# PCBD2 (pterin-4 alpha-carbinolamine dehydratase/dimerization cofactor of hepatocyte nuclear factor 1 alpha (TCF1) 2) in Equus caballus

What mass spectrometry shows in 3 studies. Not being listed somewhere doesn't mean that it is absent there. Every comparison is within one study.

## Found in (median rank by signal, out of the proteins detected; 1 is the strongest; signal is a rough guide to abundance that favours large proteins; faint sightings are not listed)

* left atrium	rank 1300 of 3100 (3 studies, 1000 to 2000)
* left ventricle	rank 1600 of 3600 (2 studies, 1000 to 2200)
* right atrium	rank 1900 of 3900 (2 studies, 1300 to 2600)
* right ventricle	rank 2200 of 4600 (1 study)